Gastric antrum proteins in H. pylori-infected Mongolian gerbils without atrophy (rows 1–326 of 1305)

Mongolian gerbils were infected for 12–16 weeks with Helicobacter pylori strain 7.13 and developed gastritis without corpus atrophy. The antrum, the lower stomach region that lacks acid-secreting cells, was marked on frozen sections, digested with trypsin in place and analysed by label-free LC-MS/MS.

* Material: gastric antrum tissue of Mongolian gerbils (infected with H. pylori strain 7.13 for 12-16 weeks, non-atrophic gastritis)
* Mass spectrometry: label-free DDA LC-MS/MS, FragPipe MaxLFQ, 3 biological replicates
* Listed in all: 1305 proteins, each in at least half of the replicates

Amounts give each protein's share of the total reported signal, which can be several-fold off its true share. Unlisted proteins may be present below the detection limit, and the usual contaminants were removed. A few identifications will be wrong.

* ACTB Actin, cytoplasmic 1 from Ovis aries — 260000 ppm
* WP_231190500.1 actin — 86000 ppm
* NP_001091566.1 histone H2A type 3 — 58000 ppm
* WP_064670237.1 histone H4 — 38000 ppm
* XP_021497300.1 collagen alpha-1(I) chain — 28000 ppm
* WP_227652630.1 histone H2B family protein — 22000 ppm
* XP_021499508.1 calponin-1 — 22000 ppm
* XP_021486365.1 hemoglobin subunit alpha — 17000 ppm
* XP_021506511.1 collagen alpha-2(I) chain — 16000 ppm
* XP_021500534.1 histone H1.4 — 14000 ppm
* XP_021495421.1 transgelin — 12000 ppm
* XP_021513232.1 myosin-11 isoform X7 — 12000 ppm
* XP_021514955.1 filamin-A isoform X1 — 10000 ppm
* XP_021493205.1 collagen alpha-2(IV) chain — 10000 ppm
* NP_001244214.1 cysteine and glycine-rich protein 1 — 9200 ppm
* XP_021513841.1 caldesmon isoform X1 — 8000 ppm
* XP_021492609.1 glyceraldehyde-3-phosphate dehydrogenase — 7300 ppm
* XP_021512157.1 elongation factor 1-alpha 1 — 7000 ppm
* XP_021513229.1 myosin-11 isoform X4 — 6800 ppm
* XP_021498195.1 myosin-10 isoform X1 — 6500 ppm
* XP_021484826.1 gastrokine-1-like — 5600 ppm
* XP_021511664.1 creatine kinase B-type — 5200 ppm
* XP_021517555.1 filamin-C — 4900 ppm
* XP_021499237.1 keratin, type II cytoskeletal 8 — 4600 ppm
* XP_021481905.1 desmin — 4600 ppm
* XP_021507057.1 anterior gradient protein 2 homolog — 4400 ppm
* XP_021513098.1 collagen alpha-3(VI) chain isoform X2 — 3900 ppm
* XP_021492353.1 leiomodin-1 — 3800 ppm
* XP_021519321.1 carbonic anhydrase 2 — 3700 ppm
* XP_021488416.1 peptidyl-prolyl cis-trans isomerase A — 2900 ppm
* XP_021497357.1 actin, gamma-enteric smooth muscle — 2800 ppm
* XP_021490305.1 myosin light chain kinase, smooth muscle isoform X1 — 2700 ppm
* XP_021491549.1 fructose-bisphosphate aldolase A isoform X1 — 2500 ppm
* Cycs Cytochrome c, somatic from Mus musculus — 2400 ppm
* XP_021500535.1 histone H1.2 isoform X1 — 2400 ppm
* XP_021505014.1 malate dehydrogenase, mitochondrial — 2300 ppm
* Tuba1b Tubulin alpha-1B chain from Rattus norvegicus — 2200 ppm
* XP_004739851.1 heat shock protein HSP 90-beta — 2100 ppm
* XP_021492393.1 myosin-9 — 2100 ppm
* XP_021514805.1 serum albumin-like — 2100 ppm
* XP_021495148.1 adenylyl cyclase-associated protein 1 isoform X1 — 2100 ppm
* RPS13 Small ribosomal subunit protein uS15 from Gallus gallus — 2100 ppm
* NP_001102954.1 myosin light polypeptide 6 — 2000 ppm
* XP_021489181.1 alpha-actinin-1 isoform X1 — 2000 ppm
* XP_021500553.1 histone H1.3 — 2000 ppm
* XP_021511907.1 glutathione S-transferase P — 1900 ppm
* XP_021492499.1 destrin — 1900 ppm
* XP_006984342.1 caveolin-1 — 1900 ppm
* YWHAZ 14-3-3 protein zeta/delta from Pongo abelii — 1900 ppm
* XP_021494475.1 pyruvate kinase PKM isoform X1 — 1800 ppm
* XP_021488798.1 collagen alpha-2(VI) chain — 1800 ppm
* XP_021498722.1 heat shock cognate 71 kDa protein — 1800 ppm
* XP_021509354.1 gelsolin isoform X1 — 1800 ppm
* TUBB Tubulin beta chain from Macaca mulatta — 1600 ppm
* XP_021507285.1 profilin-1 — 1600 ppm
* XP_021507504.1 neuroblast differentiation-associated protein AHNAK isoform X1 — 1600 ppm
* XP_021503421.1 gastrokine-2 — 1500 ppm
* XP_021481974.1 mucin-5AC-like, partial — 1500 ppm
* XP_021487294.1 ATP-dependent RNA helicase DDX1 — 1500 ppm
* XP_021507423.1 calnexin — 1400 ppm
* XP_021514111.1 talin-1 isoform X1 — 1400 ppm
* XP_021510880.1 L-lactate dehydrogenase A chain — 1400 ppm
* Cfl1 Cofilin-1 from Rattus norvegicus — 1400 ppm
* XP_021505521.1 protein disulfide-isomerase A3 — 1400 ppm
* XP_021499598.1 alpha-actinin-4 isoform X1 — 1400 ppm
* XP_021514527.1 decorin — 1400 ppm
* XP_021514862.1 tetraspanin-8 isoform X1 — 1300 ppm
* XP_021519150.1 lumican — 1300 ppm
* XP_021507909.1 smoothelin isoform X2 — 1300 ppm
* XP_021515813.1 claudin-18 — 1300 ppm
* XP_021501164.1 ATP synthase subunit alpha, mitochondrial — 1300 ppm
* XP_021491390.1 ezrin — 1300 ppm
* XP_021503688.1 collagen alpha-2(V) chain — 1300 ppm
* XP_021498648.1 vinculin isoform X1 — 1200 ppm
* XP_021496865.1 membrane primary amine oxidase — 1200 ppm
* XP_021500714.1 heat shock protein HSP 90-alpha — 1200 ppm
* XP_021494005.1 collagen alpha-1(V) chain isoform X1 — 1200 ppm
* H2AZ1 Histone H2A.Z from Ovis aries — 1100 ppm
* XP_021486968.1 fibrillin-1 — 1100 ppm
* XP_021488807.1 collagen alpha-1(VI) chain — 1100 ppm
* XP_021516844.1 endoplasmin — 1100 ppm
* XP_021493434.1 ATP synthase subunit beta, mitochondrial — 1100 ppm
* XP_021509895.1 60S ribosomal protein L4 — 1100 ppm
* XP_021503969.1 EH domain-containing protein 2 — 1100 ppm
* XP_021486480.1 basement membrane-specific heparan sulfate proteoglycan core protein isoform X1 — 1100 ppm
* XP_021484010.1 moesin, partial — 1000 ppm
* XP_021508328.1 annexin A2 — 1000 ppm
* NP_001016172.1 ubiquitin-40S ribosomal protein S27a — 1000 ppm
* XP_021487433.1 cytochrome c oxidase subunit 6A1, mitochondrial — 1000 ppm
* XP_021510830.1 annexin A5 — 1000 ppm
* XP_021516548.1 nidogen-1 — 1000 ppm
* XP_021511761.1 histone H1.5 isoform X1 — 990 ppm
* XP_021499908.1 peptidyl-prolyl cis-trans isomerase B — 930 ppm
* XP_021497192.1 cytochrome c oxidase subunit 4 isoform 1, mitochondrial — 920 ppm
* XP_021507343.1 reticulon-4 isoform X1 — 910 ppm
* XP_021518927.1 serotransferrin-like — 910 ppm
* XP_021511562.1 heat shock 70 kDa protein 1A isoform X1 — 880 ppm
* XP_021508209.1 annexin A1 — 870 ppm
* XP_021508693.1 potassium-transporting ATPase subunit beta-like — 870 ppm
* XP_021483373.1 phosphoglycerate kinase 1 — 870 ppm
* XP_021490883.1 transketolase — 860 ppm
* XP_021490787.1 lipoma-preferred partner, partial — 850 ppm
* XP_021488706.1 perilipin-4 — 850 ppm
* XP_021497443.1 glucose-6-phosphate isomerase — 840 ppm
* XP_006078744.1 histone H2AX — 840 ppm
* XP_021517975.1 V-set and immunoglobulin domain-containing protein 1 — 830 ppm
* XP_021504228.1 alpha-enolase — 820 ppm
* XP_021493399.1 lamin — 820 ppm
* XP_021488840.1 aldehyde dehydrogenase, mitochondrial — 810 ppm
* XP_021503394.1 integrin beta-1 — 800 ppm
* XP_021506877.1 transforming growth factor-beta-induced protein ig-h3 — 790 ppm
* XP_021516616.1 78 kDa glucose-regulated protein — 770 ppm
* XP_021516741.1 cytochrome c oxidase subunit 6C-2 — 770 ppm
* XP_021496875.1 polymerase I and transcript release factor — 760 ppm
* XP_021502204.1 aconitate hydratase, mitochondrial — 760 ppm
* XP_021504581.1 elongation factor 2 — 750 ppm
* XP_021506191.1 phosphoglycerate mutase 1, partial — 740 ppm
* XP_021510747.1 integrin-linked protein kinase isoform X1 — 740 ppm
* XP_021510002.1 malate dehydrogenase, cytoplasmic — 730 ppm
* XP_021486568.1 tetratricopeptide repeat protein 38 — 720 ppm
* XP_021518529.1 laminin subunit beta-2 — 710 ppm
* XP_021490260.1 annexin A6 isoform X2 — 700 ppm
* XP_021506260.1 transgelin-2 — 690 ppm
* XP_021503483.1 periostin isoform X1 — 690 ppm
* WP_087674316.1 30S ribosomal protein S3 — 690 ppm
* XP_021490808.1 aldose reductase-related protein 2 — 680 ppm
* XP_021498793.1 nucleoside diphosphate kinase B — 680 ppm
* XP_021514346.1 plectin isoform X13 — 670 ppm
* XP_021498024.1 60 kDa heat shock protein, mitochondrial — 660 ppm
* XP_021507792.1 60S ribosomal protein L7 — 650 ppm
* XP_021512122.1 glutathione S-transferase A2 — 640 ppm
* XP_021483297.1 vimentin — 640 ppm
* XP_021514532.1 L-lactate dehydrogenase B chain — 630 ppm
* XP_021498020.1 potassium-transporting ATPase alpha chain 1 isoform X1 — 620 ppm
* XP_021510354.1 dihydropyrimidinase-related protein 2 isoform X1 — 620 ppm
* XP_021488888.1 60S ribosomal protein L6 — 610 ppm
* XP_021486805.1 60S ribosomal protein L13 — 610 ppm
* XP_021508123.1 succinate--CoA ligase — 610 ppm
* XP_021497224.1 aspartate aminotransferase, mitochondrial isoform X1 — 610 ppm
* XP_021483072.1 histone H1.0 — 610 ppm
* XP_021494205.1 26S proteasome non-ATPase regulatory subunit 2 — 610 ppm
* XP_021509716.1 synaptopodin-2-like — 610 ppm
* NP_001007614.1 probable ATP-dependent RNA helicase DDX5 — 600 ppm
* XP_021515736.1 actin-related protein 2/3 complex subunit 1B — 600 ppm
* XP_021499229.1 keratin, type I cytoskeletal 18 — 590 ppm
* XP_021503772.1 selenium-binding protein 1 — 580 ppm
* Slc25a5 ADP/ATP translocase 2 from Rattus norvegicus — 580 ppm
* XP_021481925.1 ubiquitin-like modifier-activating enzyme 1 — 580 ppm
* Hnrnpa2b1 Heterogeneous nuclear ribonucleoproteins A2/B1 from Rattus norvegicus — 580 ppm
* XP_021481951.1 keratin, type I cytoskeletal 19 — 580 ppm
* XP_021497016.1 cytochrome c oxidase subunit 6B1 — 570 ppm
* XP_021493064.1 protein disulfide-isomerase — 570 ppm
* XP_021499012.1 fermitin family homolog 2 isoform X3 — 560 ppm
* Rpl18 Large ribosomal subunit protein eL18 from Mus musculus — 560 ppm
* XP_021514935.1 — 560 ppm
* XP_021518735.1 tenascin-X-like, partial — 560 ppm
* XP_021494780.1 PDZ and LIM domain protein 7 isoform X1 — 550 ppm
* WP_071226990.1 ribosomal L7Ae/L30e/S12e/Gadd45 family protein — 550 ppm
* XP_021500504.1 carbonyl reductase — 550 ppm
* XP_021499118.1 protein disulfide-isomerase A6 — 550 ppm
* XP_021488536.1 laminin subunit gamma-1 — 540 ppm
* XP_021516235.1 palladin isoform X1 — 540 ppm
* XP_021490348.1 synemin isoform X1 — 540 ppm
* SEC61B Protein transport protein Sec61 subunit beta from Canis lupus — 540 ppm, seen in 2 of 3
* XP_021487344.1 glutathione S-transferase Mu 1 — 530 ppm
* XP_006149381.1 actin-related protein 2/3 complex subunit 3 — 530 ppm
* XP_021504391.1 protein ERGIC-53 — 520 ppm
* XP_021508614.1 cytochrome b-c1 complex subunit Rieske, mitochondrial — 510 ppm
* XP_021515065.1 cell surface glycoprotein MUC18 isoform X1 — 510 ppm
* XP_021492431.1 3-mercaptopyruvate sulfurtransferase — 510 ppm
* XP_021487879.1 calreticulin — 500 ppm
* XP_021506876.1 core histone macro-H2A.1 — 500 ppm
* XP_021509414.1 isocitrate dehydrogenase — 500 ppm
* XP_021484484.1 ATP synthase subunit O, mitochondrial — 500 ppm
* XP_021482360.1 T-complex protein 1 subunit delta — 500 ppm
* WP_208689406.1 50S ribosomal protein L24 — 500 ppm
* NP_001103111.1 H2B.U histone 1 — 490 ppm
* NP_001180362.1 40S ribosomal protein S27-like — 490 ppm
* XP_021490790.1 aldose reductase — 490 ppm
* XP_021501729.1 coronin-1C — 490 ppm
* XP_021519964.1 tensin-1 isoform X1 — 480 ppm
* XP_021486040.1 aldo-keto reductase family 1 member C13, partial — 480 ppm
* XP_021501908.1 transaldolase — 480 ppm
* XP_021502976.1 filamin-B isoform X1 — 480 ppm
* XP_021484939.1 40S ribosomal protein S4, X isoform — 480 ppm
* XP_021508551.1 heterogeneous nuclear ribonucleoprotein M isoform X1 — 480 ppm
* XP_021483119.1 phosphoglucomutase-like protein 5 — 470 ppm
* XP_021499531.1 heterogeneous nuclear ribonucleoprotein U — 470 ppm
* XP_021509792.1 WD repeat-containing protein 1 — 470 ppm
* XP_021489444.1 plasma membrane calcium-transporting ATPase 4 isoform X2 — 460 ppm
* YWHAG 14-3-3 protein gamma from Gallus gallus — 460 ppm
* XP_021491930.1 60S ribosomal protein L27a — 450 ppm
* XP_021518187.1 laminin subunit alpha-4 — 450 ppm
* NP_001178526.1 pre-mRNA-splicing factor ATP-dependent RNA helicase DHX15 — 450 ppm
* Rps19 Small ribosomal subunit protein eS19 from Rattus norvegicus — 450 ppm
* XP_021490248.1 annexin A4 — 450 ppm
* Rps25 Small ribosomal subunit protein eS25 from Rattus norvegicus — 450 ppm
* RPL36 Large ribosomal subunit protein eL36 from Pongo abelii — 440 ppm
* XP_021513898.1 asporin — 440 ppm
* XP_021514687.1 PDZ and LIM domain protein 3 — 440 ppm
* XP_021482629.1 actin-related protein 3-like — 440 ppm
* XP_021496193.1 adenosylhomocysteinase — 430 ppm
* Rps2 Small ribosomal subunit protein uS5 from Mus musculus — 430 ppm
* XP_021503689.1 collagen alpha-1(III) chain — 430 ppm
* NP_001016722.1 40S ribosomal protein S14 — 430 ppm
* XP_003495161.1 coactosin-like protein — 420 ppm
* XP_021492716.1 triosephosphate isomerase — 420 ppm
* XP_021483980.1 cytochrome b-c1 complex subunit 7 — 420 ppm
* XP_021518899.1 protein disulfide-isomerase A4 — 420 ppm
* XP_021511969.1 serpin H1 — 410 ppm
* Rab1b Ras-related protein Rab-1B from Mus musculus — 410 ppm
* XP_021506330.1 flavin reductase (NADPH) — 400 ppm
* XP_021508099.1 60S ribosomal protein L3 — 400 ppm
* XP_021493031.1 heat shock 70 kDa protein 4 — 400 ppm
* XP_021512038.1 B-cell receptor-associated protein 31 — 390 ppm
* XP_021505393.1 ES1 protein homolog, mitochondrial — 390 ppm
* XP_021507533.1 elongation factor 1-gamma — 390 ppm
* XP_021497130.1 receptor expression-enhancing protein 5 — 390 ppm
* XP_021519240.1 cytochrome c oxidase subunit NDUFA4 — 390 ppm
* XP_021489097.1 peroxiredoxin-1 — 390 ppm
* XP_021492246.1 tubulointerstitial nephritis antigen-like — 380 ppm
* Rps10 Small ribosomal subunit protein eS10 from Mus musculus — 380 ppm
* Rpl28 Large ribosomal subunit protein eL28 from Mus musculus — 380 ppm
* XP_021509206.1 vesicle-associated membrane protein-associated protein A isoform X2 — 380 ppm
* RAB1A Ras-related protein Rab-1A from Canis lupus — 380 ppm
* XP_021497473.1 asparagine--tRNA ligase, cytoplasmic isoform X1 — 380 ppm
* YWHAB 14-3-3 protein beta/alpha from Pongo abelii — 380 ppm
* XP_021504168.1 sodium/potassium-transporting ATPase subunit alpha-1 — 380 ppm
* XP_021486328.1 perilipin-4-like, partial — 380 ppm
* XP_021489913.1 GTP:AMP phosphotransferase AK3, mitochondrial — 380 ppm
* XP_021482200.1 retinal dehydrogenase 1 — 370 ppm
* Rpl35 Large ribosomal subunit protein uL29 from Mus musculus — 370 ppm, seen in 2 of 3
* Rps20 Small ribosomal subunit protein uS10 from Rattus norvegicus — 370 ppm
* HNRNPK Heterogeneous nuclear ribonucleoprotein K from Pongo abelii — 370 ppm
* XP_021519595.1 protein-glutamine gamma-glutamyltransferase 2 — 370 ppm
* XP_021499308.1 lysozyme C-2 — 370 ppm
* XP_021490288.1 fibrinogen beta chain — 370 ppm
* XP_021509034.1 stress-70 protein, mitochondrial — 370 ppm
* XP_021511433.1 mucin-5AC-like — 370 ppm
* XP_021497303.1 leucine-rich repeat-containing protein 59 — 360 ppm
* XP_021488026.1 hydroxymethylglutaryl-CoA synthase, mitochondrial — 360 ppm
* XP_021510471.1 citrate synthase, mitochondrial — 360 ppm
* XP_021492430.1 thiosulfate sulfurtransferase — 360 ppm
* Rpl17 Large ribosomal subunit protein uL22 from Mus musculus — 350 ppm
* XP_021491478.1 elongation factor Tu, mitochondrial — 350 ppm
* XP_021489076.1 alcohol dehydrogenase — 350 ppm
* XP_021498801.1 isocitrate dehydrogenase — 350 ppm
* XP_011735389.1 ras-related protein Rap-1A isoform X3 — 340 ppm
* XP_021507954.1 heterogeneous nuclear ribonucleoproteins C1/C2 isoform X1 — 340 ppm
* XP_021494482.1 dolichyl-diphosphooligosaccharide--protein glycosyltransferase subunit 1 — 340 ppm
* XP_021488044.1 6-phosphogluconate dehydrogenase, decarboxylating — 340 ppm
* XP_021492479.1 ribosome-binding protein 1 isoform X1 — 340 ppm
* XP_021515209.1 60S ribosomal protein L29-like — 340 ppm
* XP_021519106.1 glycogen phosphorylase, brain form-like, partial — 340 ppm
* XP_021486809.1 adenine phosphoribosyltransferase — 340 ppm
* XP_021513608.1 3-ketoacyl-CoA thiolase, mitochondrial — 330 ppm
* XP_021502012.1 laminin subunit alpha-5 — 330 ppm
* XP_021488727.1 sorbin and SH3 domain-containing protein 1 isoform X4 — 330 ppm
* XP_021491664.1 glutamate dehydrogenase 1, mitochondrial — 330 ppm
* XP_021508759.1 plastin-1 — 330 ppm
* XP_021520496.1 four and a half LIM domains protein 1 isoform X3 — 320 ppm
* XP_021507233.1 fibronectin isoform X7 — 320 ppm
* XP_021497589.1 polypyrimidine tract-binding protein 1 isoform X1 — 320 ppm
* XP_021493016.1 cytochrome b-c1 complex subunit 8 — 320 ppm
* XP_021489735.1 translocon-associated protein subunit gamma — 320 ppm
* Hnrnpl Heterogeneous nuclear ribonucleoprotein L from Rattus norvegicus — 320 ppm
* XP_021502594.1 spectrin beta chain, non-erythrocytic 1 isoform X2 — 320 ppm
* XP_021500537.1 histone H1.1 — 310 ppm
* XP_021515044.1 hypoxia up-regulated protein 1 — 310 ppm
* Tpm2 Tropomyosin beta chain from Rattus norvegicus — 310 ppm
* XP_021496824.1 synaptic vesicle membrane protein VAT-1 homolog isoform X1 — 310 ppm
* XP_021491573.1 mitogen-activated protein kinase 3 — 310 ppm
* XP_021483598.1 delta-1-pyrroline-5-carboxylate dehydrogenase, mitochondrial — 300 ppm
* WP_108997854.1 50S ribosomal protein L14 — 300 ppm
* XP_021490291.1 fibrinogen alpha chain — 300 ppm
* XP_021501466.1 electron transfer flavoprotein subunit beta — 300 ppm
* XP_021490308.1 unconventional myosin-Ic isoform X3 — 300 ppm
* XP_021483629.1 biglycan — 300 ppm
* Csrp2 Cysteine and glycine-rich protein 2 from Mus musculus — 300 ppm
* XP_021505542.1 creatine kinase U-type, mitochondrial — 300 ppm
* XP_021495916.1 glutathione S-transferase omega-1 — 300 ppm
* XP_021482429.1 collagen alpha-1(XII) chain, partial — 300 ppm
* XP_021499614.1 galectin-4 — 290 ppm
* XP_021487485.1 60S acidic ribosomal protein P0 — 290 ppm
* XP_006985395.1 40S ribosomal protein S3a — 290 ppm
* WP_065392557.1 30S ribosomal protein S13 — 290 ppm
* XP_021491395.1 T-complex protein 1 subunit alpha — 290 ppm
* XP_021491125.1 — 280 ppm
* XP_021491800.1 transmembrane protein 109 — 280 ppm
* XP_005361430.1 septin-2 — 280 ppm
* XP_021520439.1 eukaryotic translation initiation factor 3 subunit A — 280 ppm
* XP_021484455.1 succinate dehydrogenase [ubiquinone] iron-sulfur subunit, mitochondrial — 280 ppm
* XP_021489306.1 calpain-2 catalytic subunit — 280 ppm
* XP_021496187.1 acetyl-coenzyme A synthetase, cytoplasmic isoform X1 — 280 ppm
* XP_021487496.1 complement C3 — 280 ppm
* XP_021507431.1 T-complex protein 1 subunit epsilon — 280 ppm
* MYL9 Myosin regulatory light polypeptide 9 from Pongo abelii — 280 ppm
* XP_021500122.1 medium-chain specific acyl-CoA dehydrogenase, mitochondrial — 280 ppm
* XP_006976104.1 proteasome subunit alpha type-7 — 270 ppm
* XP_021491523.1 major vault protein — 270 ppm
* XP_021501393.1 spectrin alpha chain, non-erythrocytic 1 isoform X4 — 270 ppm
* XP_021487023.1 sarcoplasmic/endoplasmic reticulum calcium ATPase 2 — 270 ppm
* XP_021494369.1 acetyl-CoA acetyltransferase, mitochondrial isoform X1 — 270 ppm
* XP_021493576.1 ATP synthase subunit g, mitochondrial — 270 ppm
* XP_021498711.1 signal transducer and activator of transcription 1-alpha/beta isoform X2 — 270 ppm, seen in 2 of 3
* XP_021482556.1 thymopoietin isoform X3 — 270 ppm
* WP_079866251.1 40S ribosomal protein S28 — 270 ppm
* XP_021512125.1 F-actin-capping protein subunit beta — 270 ppm
* XP_003509126.1 guanine nucleotide-binding protein subunit beta-4 — 260 ppm
* XP_021516088.1 septin-11 isoform X4 — 260 ppm
* Rhoa Transforming protein RhoA from Mus musculus — 260 ppm
* XP_021498583.1 catenin delta-1 isoform X7 — 260 ppm
* XP_021519206.1 microtubule-associated protein 4 isoform X1 — 260 ppm
* XP_021503751.1 high mobility group protein B2 — 260 ppm
* NP_001107212.1 septin-7 isoform b — 260 ppm
* XP_021495698.1 protein Niban isoform X1 — 260 ppm
* XP_021493656.1 E3 ubiquitin-protein ligase NEDD4 isoform X1 — 260 ppm
* XP_021519633.1 eosinophil peroxidase — 260 ppm
* XP_021486001.1 non-POU domain-containing octamer-binding protein-like — 260 ppm
* XP_021488373.1 RNA-binding protein EWS isoform X1 — 260 ppm
* XP_021518396.1 sulfotransferase 1C2 — 260 ppm
* XP_021503790.1 very long-chain specific acyl-CoA dehydrogenase, mitochondrial isoform X1 — 250 ppm
* XP_021488326.1 murinoglobulin-2-like — 250 ppm
* XP_021496068.1 septin-9 isoform X2 — 250 ppm
* XP_021493615.1 coatomer subunit delta — 250 ppm
* XP_021518852.1 annexin A11 — 250 ppm

Smooth muscle and connective tissue proteins dominate, including calponin-1, transgelin, myosin-11, caldesmon, desmin and type I collagen. The mucous-cell proteins gastrokine-1-like and anterior gradient protein 2 are present, and serum albumin-like protein and hemoglobin reflect blood in the tissue.